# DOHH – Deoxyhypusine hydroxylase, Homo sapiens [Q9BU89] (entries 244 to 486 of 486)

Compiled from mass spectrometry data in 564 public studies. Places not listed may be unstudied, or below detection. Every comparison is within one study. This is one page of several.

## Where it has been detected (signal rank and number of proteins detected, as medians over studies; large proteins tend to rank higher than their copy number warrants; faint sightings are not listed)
* A1847 cells [no. 2800 of 4400 (1 study)]
* HCCLM3 cells [no. 3200 of 5800 (1 study)]
* HepG2 cells [no. 3500 of 7000 (10 studies, middle half 2500 to 3800)]
* RCC4 cells [no. 3300 of 6300 (1 study)]
* THP-1 macrophages [no. 3000 of 5200 (4 studies, 2700 to 4600)]
* H441 cells [no. 3700 of 7700 (2 studies, 3100 to 4400)]
* sperm [no. 3000 of 5000 (3 studies, 2900 to 3100)]
* pancreatic cancer cells [no. 3600 of 7000 (2 studies, 3100 to 4000)]
* frontal cortex [no. 2800 of 4100 (1 study)]
* KBM-7 cells [no. 3700 of 7500 (1 study)]
* monocyte-derived mature dendritic cells (Homo sapiens with Human alphaherpesvirus 1) [no. 2700 of 3900 (1 study)]
* GAMG cells [no. 3600 of 7000 (2 studies, 3500 to 3700)]
* MRC-5 cells [no. 3300 of 5900 (1 study)]
* OPM-2 cells [no. 3900 of 8100 (1 study)]
* HT-29 cells [no. 3800 of 7500 (5 studies, 2300 to 5100)]
* SK-N-BE(2) cells [no. 3400 of 6000 (1 study)]
* monocyte-derived mature dendritic cells (Homo sapiens with Human alphaherpesvirus 2) [no. 2700 of 3900 (1 study)]
* A-498 cells [no. 3200 of 5300 (2 studies, 2100 to 4200)]
* iPSC-derived cardiomyocytes [no. 4100 of 8800 (2 studies, 2300 to 5900)]
* iPSC-derived midbrain dopaminergic neurons [no. 3600 of 6800 (2 studies, 3200 to 4100)]
* OVCAR-8 cells [no. 3500 of 6300 (2 studies, 3400 to 3600)]
* cultured adipocytes [no. 3400 of 6000 (1 study)]
* IGROV1 cells [no. 3200 of 5200 (1 study)]
* jejunal enteroids [no. 3700 of 6700 (1 study)]
* iPSC-derived myoblasts [no. 3400 of 5700 (1 study)]
* AMO-1 cells [no. 3300 of 5300 (1 study)]
* THP-1 cells (Homo sapiens with Semliki Forest virus) [no. 3200 of 4900 (1 study)]
* HEL cells [no. 3300 of 5500 (1 study)]
* PNT1A cells [no. 3300 of 5300 (1 study)]
* iPSC-derived astrocytes (Homo sapiens with JC polyomavirus) [no. 4000 of 7600 (1 study)]
* double-positive cells [no. 3500 of 5800 (1 study)]
* T-REx-293 cells [no. 3800 of 7100 (2 studies, 3100 to 4500)]
* tumor pericytes [no. 3400 of 5600 (1 study)]
* HT-1080 cells [no. 4100 of 8200 (3 studies, 2300 to 4600)]
* U1 cells (Homo sapiens with Human immunodeficiency virus 1) [no. 3700 of 6400 (1 study)]
* JHOC-5 cells [no. 3800 of 6900 (2 studies, 2800 to 4800)]
* KURAMOCHI cells [no. 3300 of 5100 (1 study)]
* neurons [no. 3500 of 5800 (1 study)]
* monocyte-derived macrophages [no. 3500 of 5800 (2 studies, 3400 to 3600)]
* HPNE cells [no. 3300 of 4900 (1 study)]
* 1BR3-hTERT cells [no. 4000 of 7400 (1 study)]
* ES-2 cells [no. 3200 of 4800 (1 study)]
* MOLT-4 cells [no. 3500 of 5600 (2 studies, 3000 to 4000)]
* cerebral organoids [no. 3800 of 6500 (4 studies, 2900 to 4600)]
* cardiac organoids [no. 3800 of 6600 (1 study)]
* 293T cells [no. 4100 of 7600 (1 study)]
* 293T cells (Homo sapiens with Severe acute respiratory syndrome coronavirus 2) [no. 4100 of 7600 (1 study)]
* leukemic stem/progenitor cells [no. 4200 of 7800 (1 study)]
* Huh7 cells [no. 4100 of 7600 (7 studies, 2100 to 5000)]
* pluripotent stem cells [no. 3600 of 5600 (1 study)]
* NALM-6 cells [no. 4300 of 8100 (1 study)]
* BE(2)-C cells [no. 3500 of 5400 (2 studies, 2400 to 4700)]
* iPSC-derived microglia [no. 3900 of 6500 (1 study)]
* IMR-90 cells [no. 4200 of 7500 (1 study)]
* 2-cell embryo [no. 3800 of 6100 (1 study)]
* A549 cells (Homo sapiens with Simian adenovirus Y25 with Severe acute respiratory syndrome coronavirus 2) [no. 3900 of 6400 (1 study)]
* mobilized peripheral blood CD34+ cells [no. 4400 of 8300 (1 study)]
* fibroblasts (Homo sapiens with human cytomegalovirus) [no. 4000 of 6600 (1 study)]
* fibroblasts [no. 3800 of 6000 (2 studies, 2600 to 4900)]
* neural stem cells [no. 4500 of 8400 (2 studies, 4200 to 4800)]
* LM3 cells [no. 3500 of 5300 (1 study)]
* embryonic stem cells [no. 4400 of 8100 (2 studies, 3000 to 5800)]
* SEM cells [no. 4400 of 8100 (1 study)]
* NIH:OVCAR-3 cells [no. 3400 of 4900 (1 study)]
* A549 cells (Homo sapiens with Human adenovirus C serotype 5) [no. 3700 of 5600 (1 study)]
* jejunal enterocytes [no. 3900 of 6200 (1 study)]
* OV231 cells [no. 4200 of 7200 (1 study)]
* JJN-3 cells [no. 4500 of 8400 (1 study)]
* cervical squamous cell carcinoma cells [no. 3900 of 6300 (1 study)]
* CaOV3 cells [no. 3500 of 5000 (1 study)]
* KM12 cells [no. 4000 of 6700 (1 study)]
* LM2 cells [no. 4200 of 7400 (1 study)]
* intestinal epithelial cell monolayers [no. 3700 of 5500 (1 study)]
* SKOV3-IP1 cells [no. 3900 of 6300 (1 study)]
* interventricular septum [no. 3700 of 5400 (1 study)]
* kidney tubulointerstitium [no. 4100 of 6800 (1 study)]
* right atrium [no. 3700 of 5300 (1 study)]
* left atrium [no. 3700 of 5300 (1 study)]
* articular chondrocytes [no. 4300 of 7200 (1 study)]
* MDA-MB-468 cells [no. 4200 of 6700 (3 studies, 2100 to 4300)]
* iPSC-derived midbrain progenitor cells [no. 4200 of 6700 (1 study)]
* head and neck squamous cell carcinoma tumor [no. 4900 of 9200 (1 study)]
* HaCaT cells (Homo sapiens with Human alphaherpesvirus 1) [no. 4200 of 6600 (1 study)]
* DKFZ-BT40 cells [no. 3900 of 5600 (1 study)]
* colon organoids [no. 4500 of 7500 (1 study)]
* peripheral blood mononuclear cells [no. 4300 of 6600 (1 study)]
* kidney tubular epithelial cells [no. 5000 of 9200 (1 study)]
* HFFF-TERT fibroblasts (Homo sapiens with human cytomegalovirus) [no. 4000 of 5800 (1 study)]
* Huh7 cells (Homo sapiens with Severe acute respiratory syndrome coronavirus 2) [no. 4600 of 7600 (1 study)]
* Hep3B2.1-7 cells [no. 4300 of 6600 (1 study)]
* patient-derived tumoroids [no. 4300 of 6600 (1 study)]
* GSC456 glioblastoma stem cells [no. 4400 of 7000 (1 study)]
* MEL202 R625G-DEG cells [no. 4700 of 7900 (1 study)]
* COR-L24 cells [no. 4900 of 8500 (1 study)]
* microglia [no. 4500 of 7200 (1 study)]
* TT cells [no. 4800 of 8100 (1 study)]
* H460 cells [no. 4400 of 6500 (1 study)]
* enteroids [no. 4300 of 6300 (1 study)]
* SNU-423 cells [no. 4400 of 6600 (1 study)]
* colon goblet cells [no. 4400 of 6800 (1 study)]
* breast [no. 4700 of 7300 (1 study)]
* MCF7 and T47D cells [no. 4700 of 7400 (1 study)]
* HFFF2 cells [no. 4500 of 6700 (1 study)]
* CD8+ CAR-T cells [no. 4400 of 6400 (1 study)]
* Huh7 cells (Homo sapiens with SARS coronavirus) [no. 4400 of 6500 (1 study)]
* SH-SY5Y cells [no. 4800 of 7500 (7 studies, 1900 to 5200)]
* lung [no. 5500 of 9800 (2 studies, 5400 to 5600)]
* D283 Med cells [no. 5400 of 9600 (1 study)]
* LNCaP AI cells [no. 4600 of 6700 (1 study)]
* iPSC-derived neuronal cells [no. 4900 of 7600 (1 study)]
* induced neurons [no. 5200 of 8700 (2 studies, 4200 to 6300)]
* SW1463 cells [no. 5200 of 8600 (1 study)]
* embryoid bodies [no. 5500 of 9500 (1 study)]
* urothelial cells (Homo sapiens with BK polyomavirus) [no. 4900 of 7500 (1 study)]
* liver sinusoidal endothelial cells [no. 4700 of 6800 (1 study)]
* urothelial cells [no. 5000 of 7500 (1 study)]
* foreskin fibroblasts [no. 4900 of 7200 (1 study)]
* iPSC-derived retinal pigment epithelium [no. 5000 of 7600 (1 study)]
* MFM223 and MDA-MB-231 cells [no. 4800 of 6900 (1 study)]
* fibroblasts (Homo sapiens with Murine respirovirus) [no. 4900 of 7300 (1 study)]
* renal proximal tubular epithelial cells (Homo sapiens with BK polyomavirus) [no. 5000 of 7500 (1 study)]
* renal proximal tubular epithelial cells [no. 5000 of 7500 (1 study)]
* iPSC-derived neurons [no. 5000 of 7500 (2 studies, 4300 to 5700)]
* NCI-H1568 cells [no. 5000 of 7200 (1 study)]
* THP-1 macrophages (Homo sapiens with Vaccinia virus) [no. 5000 of 7200 (1 study)]
* SU.86.86 cells [no. 5300 of 7900 (1 study)]
* LP-1 cells [no. 5500 of 8100 (1 study)]
* colorectal tumor [no. 6200 of 10000 (1 study)]
* Merkel cell carcinoma xenograft tumor (Homo sapiens with Mus musculus) [no. 6400 of 11000 (1 study)]
* KYSE-270 cells [no. 5700 of 8300 (1 study)]

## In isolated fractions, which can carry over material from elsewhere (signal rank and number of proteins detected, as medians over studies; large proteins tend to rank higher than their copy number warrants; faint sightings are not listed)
* BLaER1 cells, chromatin [no. 1300 of 4800 (1 study)]
* MDA-MB-231 cells, cytosol [no. 1200 of 4200 (1 study)]
* SW480 cells, culture medium [no. 1400 of 5100 (1 study)]
* LS1034 cells, culture medium [no. 1600 of 5700 (1 study)]

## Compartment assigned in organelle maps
* cytosol [U2OS cells, Flp-In 293 cells, HEK293 cells, SGBS adipocytes, SGBS preadipocytes, iNeurons, iPSC-CMs, CFBE41o- cells, A549 cells]

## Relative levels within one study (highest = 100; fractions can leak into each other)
* haematopoietic and lymphoid cancer cell lines 100, prostate cancer cell lines 57, kidney cancer cell lines 56, large intestine cancer cell lines 54, down to bone cancer cell lines 32
* foreskin fibroblasts 100, embryonic stem cells 59, embryoid bodies 56
* U-937 cells 100, PL-21 cells 94, KG-1a cells 89, PLB-985 cells 73, down to RS4;11 cells 34
* SK-MEL-1 cells 100, SH-4 cells 78, A375 cells 72, SK-MEL-3 cells 61, down to G-361 cells 42
* A3 cells 100, Jurkat cells 97, COG-LL-317 cells 80, COG-LL-332h cells 76, down to Kasumi-9 cells 41
* Hep3B cells 100, HLE cells 74, PH5CH hepatocytes 68, Huh7 cells 42, down to PLC/PRF/5 cells 9
* NCI-H1975 cells 100, LPS141 cells 78, SK-MEL-147 cells 72, Jurkat cells 64, down to SK-MEL-2 cells 32
* HPAC cells 100, PANC-1 cells 79, MIA PaCa-2 cells 67, Panc 10.05 cells 56, down to SW1990 cells 45
* Hep3B cells 100, HLE cells 74, PH5CH cells 68, PH5CM-LTb1 cells 51, down to PLC/PRF/5 cells 9
* fractions of neural stem cells: cytosol 100, whole 82, nucleus 32

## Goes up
* human A549 cells; NS1 G184R vs NS1 G184 virus (dsRNA-binding mutant, F103/M106 background): 2.4× (n=6)
* human A549 lung carcinoma cells; PRDX6 knockdown vs control siRNA: 1.6× (n=3)
* primary B cells isolated from human peripheral blood and cultured; EBV infection (2 days) vs uninfected: 3× (n=3)
* primary B cells isolated from human peripheral blood and cultured; EBV infection (4 days) vs uninfected: 4× (n=3)
* primary B cells isolated from human peripheral blood and cultured; EBV infection (7 days) vs uninfected: 3.6× (n=3)
* primary B cells isolated from human peripheral blood and cultured; EBV infection (14 days) vs uninfected: 3.6× (n=3)
* primary B cells isolated from human peripheral blood and cultured; EBV infection (28 days) vs uninfected: 3× (n=3)
* surgically resected breast tissue from patients with triple-negative breast cancer; triple-negative breast tumor vs matched adjacent non-tumor tissue: 2.1× (n=9)
* human BT-549 breast cancer cells vs human MCF-10A breast epithelial cells; BT-549 triple-negative breast cancer cells vs non-tumorigenic MCF-10A cells: 5.8× (n=9)
* human Calu-3 cells; SARS-CoV-2 infection (24 h) vs mock: 1.3× (n=3)
* human CRL-1620 brain cancer cells; Plasmax vs DMEM culture medium: 1.5× (n=3)
* human HCT116 cells with auxin-inducible degron-tagged UPF1; auxin-induced UPF1 depletion (24 h) vs DMSO: 1.7× (n=4)
* crude chromatin fraction of human HEK293 cells; heat shock vs control: 4.4× (n=3)
* crude chromatin fraction of human HEK293 cells; heat shock followed by recovery vs control: 3.9× (n=3)
* laser-microdissected inner epidermis (excluding stratum corneum) of human skin biopsies; lesional vs non-lesional skin of psoriasis patients: 1.7× (n=8)
* laser-microdissected inner epidermis (excluding stratum corneum) of human skin biopsies; lesional psoriasis skin vs healthy control skin: 1.6× (n=8)
* human iPSC-derived (KOLF2.1J) neurons differentiated for 21 days; H1N1 (MOI 5, 5 days) vs mock infection: 1.9× (n=3)
* human iPSC-derived (KOLF2.1J) neurons differentiated for 21 days; HSV-1 (MOI 0.1, 5 days) vs mock infection: 1.9× (n=3)
* human iPSC-derived (KOLF2.1J) neurons differentiated for 21 days; HSV-1 (MOI 1, 5 days) vs mock infection: 2.2× (n=3)
* human JeKo-1 mantle cell lymphoma cells with CRISPR activation; RNF19B activation vs non-targeting control, both after CTL019 CAR-T cells: 1.6× (n=3)
* human K029A melanoma cells; chronic BRAF-inhibitor resistant vs parental, both DMSO-treated: 1.7× (n=3)
* human K029A melanoma cells; pitavastatin plus GGPP vs pitavastatin alone, in BRAF-inhibitor resistant cells: 1.3× (n=3)
* human LNCaP prostate cancer cells vs human RWPE-1 benign prostate epithelial cells; LNCaP prostate cancer cells vs benign RWPE-1 cells, both in MEM: 1.6× (n=3)
* IL-2 expanded human MAIT cells isolated from blood and cultured; stimulation (anti-CD3/CD28, IL-12, IL-18, 18 h) vs IL-2 only: 1.7× (n=4)
* human MCF-7 breast cancer cells; FGF2 (24 h) vs control: 2.1× (n=3)
* human MCF-7 breast cancer cells; FGF4 (24 h) vs control: 1.8× (n=3)
* human MDA-MB-231 breast cancer cells vs human MCF-10A breast epithelial cells; MDA-MB-231 triple-negative breast cancer cells vs non-tumorigenic MCF-10A cells: 3.8× (n=9)
* human OV231 ovarian cancer cells; wheldone (1 µM, 24 h) vs DMSO: 1.8× (n=3)
* pancreatic cells differentiated in vitro from human embryonic stem cell line HUES8; day 59 duct-like organoids vs day 13 pancreatic progenitors: 1.6× (n=3)
* human ReNcell neural stem cells differentiated into neurons; day 18 vs day 0 of neuronal induction, 3D culture: 1.4× (n=2)
* human U251 glioblastoma cells under continuous temozolomide treatment; temozolomide for 21 days vs untreated: 1.5× (n=5)

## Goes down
* human 1BR3-hTERT immortalized fibroblasts; 6 Gy irradiation (48 h) vs untreated, in PBRM1 knockout cells: 1.5× (n=2)
* human 22Rv1 prostate cancer cells; PeS-9 (4 µM, 4 h) vs DMSO vehicle: 1.6× (n=3)
* human ASC/TERT1 adipose-derived mesenchymal stem cells carrying an empty vector; osteogenic induction for 14 days vs growth medium (day 0), mock control cells: 1.8× (n=3)
* human ASC/TERT1 adipose-derived mesenchymal stem cells carrying a control shRNA vector; osteogenic induction for 14 days vs growth medium (day 0), control shRNA cells: 1.5× (n=3)
* human C3A hepatocellular carcinoma cells; 3D culture vs 2D culture: 1.7× (n=3)
* cultured human cells; STM METTL3 inhibitor vs DMSO: 1.3× (n=4)
* adipocytes differentiated in culture from stromal vascular fraction cells of human subcutaneous adipose tissue; rosiglitazone vs solvent control: 3.8× (n=7)
* human DU145 prostate cancer cells; GC7 vs untreated: 1.5× (n=3)
* laser-microdissected epithelial cells from human fallopian tube lesions and high-grade serous carcinoma; p53 signature vs FOXJ1-negative epithelium: 1.5× (n=5)
* human HEK293 cells; MRPS27 knockout vs wild type: 2× (n=4)
* human HEK293T cells; chronic heat stress 39 °C for 4 days vs 37 °C, wild type: 1.8× (n=3)
* human HEK293T cells; chronic heat stress 39 °C for 1 day vs 37 °C, Hsp90α knockout: 1.6× (n=3)
* human HEK293T cells; chronic heat stress 39 °C for 4 days vs 37 °C, Hsp90β knockout: 1.8× (n=3)
* human HEK293T cells; NDUFB10 knockout vs wild type: 1.5× (n=3)
* CD34-positive hematopoietic stem cells from mobilized peripheral blood of healthy donors, expanded in vitro; 14 days on 3D PDMS scaffolds vs day 0: 1.9× (n=4)
* human HL-60 acute myeloid leukemia cells; venetoclax-azacitidine resistant subline vs parental: 1.6× (n=4)
* proliferative early-passage human IMR90 lung fibroblasts; serum starvation (0.01% FBS, 1 day) vs complete medium: 1.5× (n=3)
* proliferative early-passage human IMR90 lung fibroblasts; hydrogen peroxide (2 h, lysed 24 h later) vs untreated: 1.7× (n=3)
* induced hepatocytes differentiated from human iPSCs in culture vs human induced pluripotent stem cells; induced hepatocytes vs iPSCs, both control: quantified only in iPSC control (n=5)
* human hiPSC-derived Ngn2-induced neurons vs human hiPSCs; Ngn2-induced neurons (18 days) vs hiPSCs: 5× (n=2)
* H9 human embryonic stem cells differentiating into induced neurons by NGN2 induction; day 2 vs day 0 of neuronal differentiation: 1.4× (n=2)
* H9 human embryonic stem cells differentiating into induced neurons by NGN2 induction; day 4 vs day 0 of neuronal differentiation: 1.4× (n=2)
* H9 human embryonic stem cells differentiating into induced neurons by NGN2 induction; day 12 vs day 0 of neuronal differentiation: 1.4× (n=2)
* human KOLF2.1J iPSCs differentiated into neurons in culture; day 3 of neuronal differentiation vs undifferentiated iPSCs: 3.5× (n=5)
* human NGN3-inducible iPSC-derived neurons (NGN3m line) differentiated in culture; day 3 vs day 0 of doxycycline-induced NGN3 differentiation: 2.4× (n=3)
* human NGN3-inducible iPSC-derived neurons (NGN3m line) differentiated in culture; day 5 vs day 0 of doxycycline-induced NGN3 differentiation: quantified only in Day 0 (n=3)
* human Ff-I01 iPSCs differentiated into hepatocyte-like cells in 2D culture; day 7 of differentiation vs day 0 iPSCs: 2.2× (n=3)
* human Ff-I01 iPSCs differentiated into hepatocyte-like cells in 2D culture; day 9 of differentiation vs day 0 iPSCs: 3.4× (n=3)
* human Ff-I01 iPSCs differentiated into hepatocyte-like cells in 2D culture; day 11 of differentiation vs day 0 iPSCs: 4.5× (n=3)
* human Ff-I01 iPSCs differentiated into hepatocyte-like cells in 2D culture; day 13 of differentiation vs day 0 iPSCs: 5.1× (n=3); this study has 2 more such comparisons
* NP-40-soluble proteins of human K562 cells; heat shock (0 h recovery) vs mock shock: 1.3× (n=3)
* human LUHMES cells differentiated towards neurons in culture; day 15 of differentiation vs day 0, wild type: 1.7× (n=3)
* human MCF7 breast cancer cells; long-term estrogen-deprived (LTED) vs parental, both serum-starved and unstimulated: 2.8× (n=3)
* human MCF7 breast cancer cells; long-term estrogen-deprived (LTED) cells in their own estrogen-free medium vs parental cells in normal medium: 2.8× (n=3)
* human MDA-MB-231 breast cancer cells; palbociclib (7 days) vs DMSO, in serum-containing medium: 1.5× (n=2)
* human MIA PaCa-2 pancreatic cancer cells; JPH203 vs untreated: 1.5× (n=3)
* human MiaPaCa-2 pancreatic cancer cells; FT709 (10 µM, 24 h) vs DMSO: 1.6× (n=6)
* human MM.1S multiple myeloma cells; E14 (1 µM, 18 h) vs DMSO: 1.7× (n=4)
* human NB1 neuroblastoma cells; ALKAL2 with lorlatinib vs ALKAL2 alone, 24 h: 1.8× (n=2)
* human ReNcell neural stem cells differentiated into neurons; day 3 vs day 0 of neuronal induction, 2D culture: 1.4× (n=2)
* human ReNcell neural stem cells differentiated into neurons; day 8 vs day 0 of neuronal induction, 2D culture: 1.5× (n=2)
* human ReNcell neural stem cells differentiated into neurons; day 18 vs day 0 of neuronal induction, 2D culture: 1.4× (n=2)
* human SH-SY5Y neuroblastoma cells; differentiated vs undifferentiated, wild type: 3.5× (n=3)
* human SH-SY5Y neuroblastoma cells; retinoic acid in 10% FBS for 6 days vs undifferentiated: 3.9× (n=3)
* human SH-SY5Y neuroblastoma cells; retinoic acid then retinoic acid plus TPA in 10% FBS for 6 days vs undifferentiated: 3.1× (n=3)
* human SH-SY5Y neuroblastoma cells; retinoic acid in 3% FBS for 6 days vs undifferentiated: 7.4× (n=3)
* human SH-SY5Y neuroblastoma cells; retinoic acid then retinoic acid plus TPA in 3% FBS for 6 days vs undifferentiated: 3.1× (n=3)
* human SH-SY5Y neuroblastoma cells; differentiation for 10 days vs undifferentiated, wild type: 2.4× (n=3)
* human SU-DHL-6 diffuse large B cell lymphoma cells; DOT1L inhibitor plus EZH2 inhibitor vs DMSO: 1.8× (n=4)
* patient-derived SU-DIPGXIII diffuse midline glioma cells; FB23-2 (8 µM, 24 h) vs DMSO: 1.6× (n=3)
* human SW1222 colorectal cancer cells; hypoxia vs normoxia, both at pH 7.4: 1.9× (n=3)
* human SW620 colorectal cancer cells; oxaliplatin vs untreated, both with OGT knockdown: 9.9× (n=3)
* PMA-differentiated human THP-1 macrophages; MVA infection (12 h) vs mock-infected (12 h): 1.4× (n=2)
* PMA-differentiated human THP-1 macrophages; MVA infection with cytosine arabinoside (12 h) vs mock-infected (12 h): 1.4× (n=2)
* human U251 glioblastoma cells under continuous temozolomide treatment; temozolomide for 6 days vs untreated: 1.6× (n=5)

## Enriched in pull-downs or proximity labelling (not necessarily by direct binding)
* antibody-guided proximity-labeling pull-downs from human HEK293T cells; anti-TOMM20 antibody vs control IgG: 6.7× (n=3)
* streptavidin pull-downs of biotinylated proteins from human HEK293T cells; APEX2-HspB2 with equimolar HspB3 vs APEX2-NLS control: 3.4× (n=2)
* anti-Flag pull-downs from human HEK293T cells; Flag-p62 pull-down vs empty vector pull-down: quantified only in Flag-p62 (n=3)
* anti-FLAG pull-downs from human HEK293T cells; NUDT5 Y74F-3xFlag pull-down vs untagged control pull-down: 2.2× (n=3, technical repeats)

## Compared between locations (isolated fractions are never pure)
* Homo sapiens CD4+ T cells; nucleus vs cytosol, resting cells: 1.7× lower (n=3)
* Homo sapiens CD4+ T cells; membrane/organelle fraction vs cytosol, resting cells: 2.5× lower (n=3)
* Homo sapiens; foreskin fibroblasts vs H9 embryonic stem cells: 1.7× higher (n=3)
* Homo sapiens; HepG2 cells vs PH5CH hepatocytes: 5× lower (n=3)
* human neural stem cells; nucleus vs whole cell input: 2.6× lower (n=4)
* human neural stem cells; nucleus vs cytosol: 3.1× lower (n=4)
* Homo sapiens; PC3 vs 22RV1 cells, both vehicle controls in full medium: 1.7× lower (n=2)
* Homo sapiens; fibroblast-like synoviocytes vs mesenchymal stromal cells: 1.6× lower (n=5)